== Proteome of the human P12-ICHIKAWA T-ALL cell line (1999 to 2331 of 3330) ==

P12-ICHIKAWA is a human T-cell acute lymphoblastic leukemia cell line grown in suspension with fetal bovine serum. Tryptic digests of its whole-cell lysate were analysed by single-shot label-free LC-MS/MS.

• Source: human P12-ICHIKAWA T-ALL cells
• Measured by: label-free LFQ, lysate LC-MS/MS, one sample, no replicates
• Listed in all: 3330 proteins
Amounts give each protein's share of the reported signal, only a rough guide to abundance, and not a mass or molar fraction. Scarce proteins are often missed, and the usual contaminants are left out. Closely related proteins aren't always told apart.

gene_name,abundance (ppm)
UBE2E3,28
AAAS,28
PPP1CC,28
VPS13C,28
NDRG3,28
YBX2,28
IREB2,28
ATAD1,28
UBL5,28
RNF126,28
UFL1,28
LGMN,28
EPS15,28
ARHGAP4,28
WRNIP1,28
TTC4,28
CRNKL1,28
DCPS,28
NUP58,28
REPS1/REPS2,28
DCXR,28
TACO1,28
FAF2,28
SCO1,28
MAPKAPK2,28
SLC12A6/SLC12A4,28
EIF1AD,28
GTF3C1,28
RRS1,28
GID8,28
GET4,27
MTF2,27
NELFE,27
SLC7A1/SLC7A2,27
NIF3L1,27
ELP1,27
NDUFS8,27
NIPSNAP2,27
TRNT1,27
NOL11,27
DHCR7,27
NTMT1,27
NDUFV2,27
SEC23IP,27
BOD1L1/BOD1,27
NCAPD3,27
SRPK2,27
ARF5,27
HDHD5,27
EDC3,27
WDR33,27
YTHDF3,27
SLC1A4,27
ECHDC1,27
MRPL46,27
CNOT3,27
MRPL39,27
EMG1,27
AFG3L2/ANK2,27
ASCC1,27
GABPA,27
COASY,26
CSTF2,26
DCTN4,26
CAMK2G,26
TRMT1L,26
ZC3H14,26
FAR1,26
USP24,26
FAM98A,26
GCLC,26
CSNK1A1/CSNK1A1L,26
LYRM7,26
PGRMC2,26
MOB3A,26
OCIAD1,26
RPRD1A,26
DOHH,26
BRCC3,26
LAIR1/LAIR2,26
TAOK3,26
PDXP,26
STXBP2,26
COPG2/PIGB,26
EMC1,26
CLPX,26
CWC15,26
PRPSAP1,26
MAP4K4,26
ABCB10,26
EMD,26
TAPBP,26
LEO1,25
AMPD2,25
DNTTIP2,25
CCDC12,25
FNBP1,25
UBXN7,25
NCK1,25
CLTB,25
SEC61B,25
POLR2K,25
RPRD2,25
ZCCHC8,25
PRKCB,25
DICER1,25
EEA1,25
RNGTT,25
NOL10,25
NDUFB8,25
PPM1A,25
STIM1/STIM2,25
LAMTOR3,25
SHMT1,25
ACTR1B,25
TERF2,25
SUPT4H1,25
EXOSC8,25
MAK16,25
DHX16,25
PRRC1,25
NDUFB6,25
MPHOSPH10,25
VPS16,25
TAB1,25
UBFD1,25
ARFGEF1,24
RRP7A/RRP7BP,24
PCID2,24
DDX10,24
TMX2,24
MAP1S,24
ARFGAP3,24
STRN,24
MRPS9,24
NOP14,24
GLB1/GLB1L,24
POMP,24
PHF14,24
TUBGCP3,24
MRPS34,24
NEK9/MACROH2A2,24
EIF2B2,24
RAB3GAP2,24
OGFOD1,24
MYEF2,24
TBCE,24
CCDC86,24
MOB4,24
ARFGAP1,24
SMAD4/SREBF2,24
ASH2L,24
NOC4L,24
FNTA,24
PTCD3,24
LARP4,24
RSBN1,24
DYNLT1,24
MRPL4,24
CHMP4A,24
DPH5,24
HIKESHI,24
CFDP1,24
HACD3,24
NKRF,24
NAA25,24
VAPB,24
PPIL3,23
CPVL,23
NUDCD2,23
HDHD2,23
SLC25A12,23
NUSAP1,23
EHMT1,23
POLR2I,23
CHRAC1,23
PGM2L1,23
GPHN,23
SH3GLB2,23
NT5C2,23
POLR1A,23
PDP1,23
POLD3,23
SRPRA,23
RELA,23
MAPK3/MAPK4/MAPK6,23
SMAD3,23
CLASP2,23
SEC11A,23
RTCA,23
AK6,23
GIMAP1,23
PTK2B,23
HEXB,23
POLE,23
MRPL45,23
DHCR24,23
SLC25A10,23
STK39,23
UTP15,23
MAD2L1,23
HEATR3,23
PPAN,23
MBD3,22
TIMM10,22
RHOH,22
THOC7,22
ARFIP1,22
PUS7,22
SNAP23,22
RGS10,22
UNG,22
NEDD1,22
NSDHL,22
STK38,22
SBNO1/SBNO2,22
GNG5,22
AGFG1,22
GALM,22
ANKFY1,22
MRPL15,22
PPP3R1,22
PLEC,22
DLG1/DLG2,22
NECAP2,22
CPT2,22
ARL8B,22
SSBP3,22
DNAJC11,22
NOP16,22
SRP19,22
NBN,22
ARPC5L,22
MCRIP1,22
DHX38,22
EXOSC1,22
ANKRD28,21
RALB,21
PITRM1,21
NIP7,21
TESC,21
WASF2,21
POP1,21
MAPKAPK3/TSSK3/PRKY/…,21
NDUFAF2,21
SARS2,21
GNAQ,21
SAP30BP,21
NAA35,21
IMP3,21
GNB1L,21
ABI1,21
DNAJB6/DNAJB3/DNAJB8/…,21
DDX56,21
SNX27,21
AKAP8,21
EPS15L1,21
ACOT13,21
CNOT2,21
SZRD1,21
RRP12,21
APBB1IP,21
ATP6V1H,21
VPS36,21
SUN2,21
GTF3C3,21
CHMP1A,21
GPKOW,21
MRPL3,21
DNAAF5,21
HIBADH,21
DCUN1D1,21
CHCHD4,21
GTF3C5,21
NCBP2,21
SNF8,21
PUM2,21
PAF1,21
MPC2,21
CDKAL1,20
NELFCD,20
PUS1,20
SS18,20
CSTB,20
ATG4B,20
GRN,20
NFYC,20
GINS4,20
QTRT2,20
SMAP1,20
DHX8,20
WIPF1,20
LAMTOR5,20
NOL7,20
MTX1,20
JAM3,20
ZNF330,20
SRR,20
MRPL37,20
TELO2,20
GINS1,20
GMFB,20
ARFGAP2,20
RNF40,20
NCBP3,20
DDI2/DDI1,20
ANAPC7,20
PHAX,20
MAZ,20
AP2S1,20
MBD2,20
GIMAP7,20
PIK3R1/PIK3R3,20
NAGK,20
ZNF598,20
SEMA4D,20
KRR1,20
CIP2A,20
COMMD8,20
CHMP5,20
DCAF7,20
VPS28,20
SCML2,20
PLS1,20
ACYP1,20
DNASE2,20
ARMC6,19
RAB3GAP1,19
MTA3,19
UTP4,19
BST2,19
NDC80,19
CCDC25,19